## Chlorocebus sabaeus XPO1 Exportin 1

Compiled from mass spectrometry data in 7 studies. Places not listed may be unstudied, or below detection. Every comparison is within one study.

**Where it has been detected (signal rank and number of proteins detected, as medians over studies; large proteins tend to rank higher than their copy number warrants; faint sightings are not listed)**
Vero E6 cells: #350 of 5100 (2 studies, 260 to 440)
Vero E6 cells (Chlorocebus sabaeus with Severe acute respiratory syndrome coronavirus 2): #400 of 2900 (6 studies, 310 to 490)
COS-7 cells: #1200 of 7900 (1 study)